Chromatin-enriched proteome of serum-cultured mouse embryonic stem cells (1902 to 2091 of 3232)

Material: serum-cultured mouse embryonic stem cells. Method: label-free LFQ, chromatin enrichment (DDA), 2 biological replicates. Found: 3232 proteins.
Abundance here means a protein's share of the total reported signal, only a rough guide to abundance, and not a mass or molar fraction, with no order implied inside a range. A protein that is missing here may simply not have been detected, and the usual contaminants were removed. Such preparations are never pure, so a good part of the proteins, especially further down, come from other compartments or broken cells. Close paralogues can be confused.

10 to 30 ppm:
* Aamp (Angio-associated migratory cell protein)
* Aar2 (Protein AAR2 homolog)
* Actr5 (Actin-related protein 5) — known location: nucleus
* Adrm1 (Proteasomal ubiquitin receptor ADRM1) — known location: cytoplasm and nucleus
* Adsl (Adenylosuccinate lyase)
* Aebp2 (Zinc finger protein AEBP2) — known location: nucleus
* Agfg1 (Arf-GAP domain and FG repeat-containing protein 1) — known location: nucleus and cytoplasmic vesicle
* Ago2 (Protein argonaute-2) — known location: cytoplasm and p-body
* Aip (AH receptor-interacting protein) — known location: cytoplasm
* Ajuba (LIM domain-containing protein ajuba) — known location: cytoplasm and cytoskeleton
* Akap12 (A-kinase anchor protein 12) — known location: cytoplasm and cytoskeleton
* Anxa4 (Annexin A4) — known location: zymogen granule membrane
* Ap1b1 (AP-1 complex subunit beta-1) — known location: cytoplasmic vesicle and clathrin-coated vesicle membrane
* Atp5f1b (ATP synthase F(1) complex catalytic subunit beta, mitochondrial) — known location: mitochondrion
* Atp6v1h (V-type proton ATPase subunit H) — known location: cytoplasmic vesicle and clathrin-coated vesicle membrane
* Aurka (Aurora kinase A) — known location: cytoplasm and cytoskeleton
* Bacc1 (BPTF-associated chromatin complex component 1) — known location: nucleus
* Banp (Protein BANP) — known location: nucleus and cytoplasm
* Bcap31 (B-cell receptor-associated protein 31) — known location: endoplasmic reticulum
* Cabin1 (Calcineurin-binding protein cabin-1)
* Caprin1 (Caprin-1) — known location: cytoplasm and cytoplasmic ribonucleoprotein granule
* Cat (Catalase) — known location: peroxisome
* Cbr3 (Carbonyl reductase [NADPH] 3) — known location: cytoplasm
* Cbx2 (Chromobox protein homolog 2) — known location: nucleus and chromosome
* Ccdc117 (Coiled-coil domain-containing protein 117) — known location: cytoplasm and cytoskeleton
* Cdc27 (Cell division cycle protein 27 homolog) — known location: nucleus and cytoplasm
* Cdk4 (Cyclin-dependent kinase 4) — known location: cytoplasm and nucleus
* Cdk5rap2 (CDK5 regulatory subunit-associated protein 2) — known location: cytoplasm and cytoskeleton
* Cdv3 (Protein CDV3) — known location: cytoplasm
* Cep55 (Centrosomal protein of 55 kDa) — known location: cytoplasm and cytoskeleton
* Cetn3 (Centrin-3) — known location: cytoplasm and cytoskeleton
* Chd9 (Chromodomain-helicase-DNA-binding protein 9) — known location: cytoplasm and nucleus
* Cir1 (Corepressor interacting with RBPJ 1) — known location: nucleus and cytoplasm
* Clint1 (Clathrin interactor 1) — known location: cytoplasm and perinuclear region
* Cnn2 (Calponin-2)
* Coasy (Bifunctional coenzyme A synthase) — known location: cytoplasm and mitochondrion
* Cobl (Protein cordon-bleu) — known location: cell membrane and cytoplasm
* Col18a1 (Collagen alpha-1(XVIII) chain) — known location: secreted and extracellular space
* Coro1c (Coronin-1C) — known location: cell membrane and cell projection
* Custos (Protein CUSTOS) — known location: nucleus
* Cyfip1 (Cytoplasmic FMR1-interacting protein 1) — known location: cytoplasm and perinuclear region
* Dctn2 (Dynactin subunit 2) — known location: cytoplasm and cytoskeleton
* Ddx31 (ATP-dependent DNA helicase DDX31) — known location: nucleus and nucleolus
* Ddx55 (ATP-dependent RNA helicase DDX55) — known location: nucleus and nucleoplasm
* Dhfr (Dihydrofolate reductase) — known location: mitochondrion and cytoplasm
* Dpp3 (Dipeptidyl peptidase 3) — known location: cytoplasm and cytosol
* Eaf1 (ELL-associated factor 1) — known location: nucleus and cajal body
* Eapp (E2F-associated phosphoprotein) — known location: cytoplasm and nucleus
* Eif3f (Eukaryotic translation initiation factor 3 subunit F) — known location: cytoplasm
* Eif3k (Eukaryotic translation initiation factor 3 subunit K) — known location: nucleus and cytoplasm
* Eif5 (Eukaryotic translation initiation factor 5) — known location: cytoplasm
* Elp2 (Elongator complex protein 2) — known location: cytoplasm and nucleus
* Engase (Cytosolic endo-beta-N-acetylglucosaminidase) — known location: cytoplasm and cytosol
* Epc2 (Enhancer of polycomb homolog 2) — known location: nucleus
* Eri1 (3'-5' exoribonuclease 1) — known location: cytoplasm and nucleus
* Erich1 (Glutamate rich 1)
* Fam111a (Serine protease FAM111A) — known location: nucleus and chromosome
* Fam76a (Protein FAM76A)
* Fbxo28 (F-box only protein 28) — known location: chromosome and centromere
* Galk2 (N-acetylgalactosamine kinase)
* Gemin5 (Gem-associated protein 5)
* Glod4 (Glyoxalase domain-containing protein 4) — known location: mitochondrion
* Glul (Glutamine synthetase) — known location: cytoplasm and cytosol
* Gm14393 (Predicted gene 14393)
* Gm17067 (Predicted gene 17067)
* Gnb2 (Guanine nucleotide-binding protein G(I)/G(S)/G(T) subunit beta-2) — known location: cytoplasm and perinuclear region
* Grb10 (Growth factor receptor-bound protein 10) — known location: cytoplasm
* Gspt1 (Eukaryotic peptide chain release factor GTP-binding subunit ERF3A)
* Gsta4 (Glutathione S-transferase A4) — known location: cytoplasm
* Gtf2h1 (General transcription factor IIH subunit 1) — known location: nucleus
* Gzf1 (GDNF-inducible zinc finger protein 1) — known location: nucleus and cytoplasm
* Hmg20b (SWI/SNF-related matrix-associated actin-dependent regulator of chromatin subfamily E member 1-related) — known location: nucleus and chromosome
* Hmgxb3 (HMG box domain containing 3)
* Hsd17b12 (Very-long-chain 3-oxoacyl-CoA reductase) — known location: endoplasmic reticulum
* Impact (Protein IMPACT) — known location: cytoplasm
* Ing2 (Inhibitor of growth protein 2) — known location: nucleus
* Ints14 (Integrator complex subunit 14) — known location: nucleus
* Kank2 (KN motif and ankyrin repeat domain-containing protein 2) — known location: cytoplasm and mitochondrion
* Kdm6b (Lysine-specific demethylase 6B) — known location: nucleus
* Klc2 (Kinesin light chain)
* Klf13 (Krueppel-like factor 13) — known location: nucleus
* Klf2 (Krueppel-like factor 2) — known location: nucleus
* Lgals1 (Galectin-1) — known location: secreted and extracellular space
* Lrrc47 (Leucine-rich repeat-containing protein 47)
* Lsm8 (U6 snRNA-associated Sm-like protein LSm8) — known location: nucleus
* Lypla1 (Acyl-protein thioesterase 1) — known location: cytoplasm and cell membrane
* Lypla2 (Acyl-protein thioesterase 2) — known location: cytoplasm
* Map2k1 (Dual specificity mitogen-activated protein kinase kinase 1) — known location: cytoplasm and cytoskeleton
* Meaf6 (Chromatin modification-related protein MEAF6) — known location: nucleus and nucleolus
* Med12 (Mediator of RNA polymerase II transcription subunit 12) — known location: nucleus
* Med25 (Mediator of RNA polymerase II transcription subunit 25) — known location: nucleus
* Metap1 (Methionine aminopeptidase 1) — known location: cytoplasm
* Mtbp (Mdm2-binding protein)
* Myg1 (MYG1 exonuclease) — known location: nucleus and nucleoplasm
* Myh14 (Myosin-14)
* Naa15 (N-alpha-acetyltransferase 15, NatA auxiliary subunit) — known location: cytoplasm and nucleus
* Naa50 (N-alpha-acetyltransferase 50) — known location: cytoplasm and nucleus
* Nap1l4 (Nucleosome assembly protein 1-like 4) — known location: nucleus and cytoplasm
* Ncapg2 (Condensin-2 complex subunit G2) — known location: nucleus
* Nova2 (RNA-binding protein Nova-2) — known location: nucleus
* Nup42 (Nucleoporin NUP42) — known location: nucleus and nuclear pore complex
* Oxsr1 (Serine/threonine-protein kinase OSR1) — known location: cytoplasm
* Pbk (Lymphokine-activated killer T-cell-originated protein kinase)
* Pcif1 (mRNA (2'-O-methyladenosine-N(6)-)-methyltransferase) — known location: nucleus
* Pclaf (PCNA-associated factor) — known location: nucleus and cytoplasm
* Pdcd4 (Programmed cell death protein 4) — known location: nucleus and cytoplasm
* Pdcd6 (Programmed cell death protein 6) — known location: endoplasmic reticulum and cytoplasmic vesicle
* Pdcl3 (Phosducin-like protein 3) — known location: cytoplasm and perinuclear region
* Pdlim1 (PDZ and LIM domain protein 1) — known location: cytoplasm and cytoskeleton
* Peg3 (Paternally-expressed gene 3 protein) — known location: nucleus and cytoplasm
* Pgp (Glycerol-3-phosphate phosphatase)
* Pik3r4 (Phosphoinositide 3-kinase regulatory subunit 4) — known location: late endosome and cytoplasmic vesicle
* Pitpnb (Phosphatidylinositol transfer protein beta isoform) — known location: Golgi and endoplasmic reticulum
* Plekha7 (Pleckstrin homology domain-containing family A member 7) — known location: cell junction and adherens junction
* Ppfia1 (Ppfia1 protein)
* Ppp6r3 (Serine/threonine-protein phosphatase 6 regulatory subunit 3) — known location: cytoplasm and nucleus
* Prkci (Protein kinase C iota type) — known location: cytoplasm and membrane
* Prmt6 (Protein arginine N-methyltransferase 6) — known location: nucleus
* Proser1 (Proline and serine-rich protein 1)
* Prpf18 (Pre-mRNA-splicing factor 18) — known location: nucleus
* Prpf39 (Pre-mRNA-processing factor 39) — known location: nucleus
* Psma6 (Proteasome subunit alpha type-6) — known location: cytoplasm and nucleus
* Psmd14 (26S proteasome non-ATPase regulatory subunit 14)
* Psmd4 (26S proteasome non-ATPase regulatory subunit 4)
* Psmd7 (26S proteasome non-ATPase regulatory subunit 7)
* Psme1 (Proteasome activator complex subunit 1)
* Psph (Phosphoserine phosphatase) — known location: cytoplasm and cytosol
* Ptgr1 (Prostaglandin reductase 1) — known location: cytoplasm
* Rad18 (E3 ubiquitin-protein ligase RAD18) — known location: nucleus and cytoplasm
* Rad54l (DNA repair and recombination protein RAD54-like) — known location: nucleus
* Rbis (Ribosomal biogenesis factor) — known location: nucleus and nucleolus
* Rcor1 (REST corepressor 1) — known location: nucleus
* Rdx (Radixin) — known location: cell membrane and cytoplasm
* Rnf113a1 (Ring finger protein 113A1)
* Rnf220 (E3 ubiquitin-protein ligase Rnf220) — known location: cytoplasm and nucleus
* Rpp38 (Ribonuclease P protein subunit p38) — known location: nucleus and nucleolus
* Rps2 (Small ribosomal subunit protein uS5) — known location: cytoplasm and nucleus
* Rxrb (Retinoic acid receptor RXR-beta) — known location: nucleus and cytoplasm
* Sec22b (Vesicle-trafficking protein SEC22b) — known location: endoplasmic reticulum and Golgi
* Sec24c (SEC24 homolog C, COPII coat complex component)
* Sec31a (Protein transport protein Sec31A) — known location: cytoplasm and cytoplasmic vesicle
* Serpinb6 (Serpin B6) — known location: cytoplasm
* Sf3b5 (Splicing factor 3B subunit 5) — known location: nucleus
* Smap (Small acidic protein)
* Snapc4 (snRNA-activating protein complex subunit 4) — known location: nucleus
* Snrnp27 (U4/U6.U5 small nuclear ribonucleoprotein 27 kDa protein) — known location: nucleus
* Sp2 (Transcription factor Sp2) — known location: nucleus
* Spice1 (Spindle and centriole-associated protein 1) — known location: cytoplasm and cytoskeleton
* Spty2d1 (Protein SPT2 homolog) — known location: nucleus and nucleolus
* Sri (Sorcin) — known location: cytoplasm and sarcoplasmic reticulum membrane
* Srp72 (Signal recognition particle subunit SRP72)
* Srpk1 (SRSF protein kinase 1) — known location: cytoplasm and nucleus
* Ss18 (Protein SSXT) — known location: nucleus
* Taf1b (TATA box-binding protein-associated factor RNA polymerase I subunit B) — known location: nucleus and nucleolus
* Taf6l (TAF6-like RNA polymerase II p300/CBP-associated factor-associated factor 65 kDa subunit 6L) — known location: nucleus
* Taf8 (Transcription initiation factor TFIID subunit 8) — known location: nucleus and cytoplasm
* Tbx3 (T-box transcription factor TBX3) — known location: nucleus
* Tcf7l1 (Transcription factor 7-like 1) — known location: nucleus
* Tfap4 (Activator protein 4)
* Thoc3 (THO complex subunit 3) — known location: nucleus
* Ticrr (Treslin) — known location: nucleus
* Tinf2 (TERF1-interacting nuclear factor 2) — known location: nucleus and chromosome
* Tipin (TIMELESS-interacting protein) — known location: cytoplasm and nucleus
* Tiprl (TIP41-like protein) — known location: cytoplasm
* Tlk1 (Serine/threonine-protein kinase tousled-like 1) — known location: nucleus
* Tmco6 (Transmembrane and coiled-coil domain-containing protein 6) — known location: membrane
* Top3b (DNA topoisomerase 3-beta-1)
* Topors (E3 ubiquitin-protein ligase Topors) — known location: nucleus and pml body
* Trim35 (E3 ubiquitin-protein ligase TRIM35) — known location: cytoplasm and nucleus
* Trmt10a (tRNA methyltransferase 10 homolog A) — known location: nucleus and nucleolus
* Tssc4 (U5 small nuclear ribonucleoprotein TSSC4) — known location: nucleus and cytoplasm
* Ttc14 (Tetratricopeptide repeat protein 14)
* Ttf2 (Transcription termination factor 2) — known location: cytoplasm and nucleus
* Tut1 (Speckle targeted PIP5K1A-regulated poly(A) polymerase) — known location: nucleus and nucleolus
* Twf1 (Twinfilin-1) — known location: cytoplasm and cytoskeleton
* Txndc17 (Thioredoxin domain-containing protein 17) — known location: cytoplasm
* Uba3 (NEDD8-activating enzyme E1 catalytic subunit)
* Ube2s (Ubiquitin-conjugating enzyme E2 S)
* Ubfd1 (Ubiquitin domain-containing protein UBFD1)
* Ugdh (UDP-glucose 6-dehydrogenase)
* Usp19 (Ubiquitin carboxyl-terminal hydrolase 19) — known location: endoplasmic reticulum
* Usp37 (Ubiquitin carboxyl-terminal hydrolase 37) — known location: nucleus and chromosome
* Vps29 (Vacuolar protein sorting-associated protein 29) — known location: cytoplasm and membrane
* Vrk3 (Serine/threonine-protein kinase VRK3) — known location: nucleus and cytoplasm
* Yju2 (Splicing factor YJU2) — known location: nucleus
* Zbtb10 (Zinc finger and BTB domain containing 10)
* Zfp37 (Zinc finger protein 37) — known location: nucleus
* Znf148 (Zinc finger protein 148) — known location: nucleus
* Znf346 (Zinc finger protein 346) — known location: nucleus and nucleolus
* Znf385a (Zinc finger protein 385A) — known location: cytoplasm and nucleus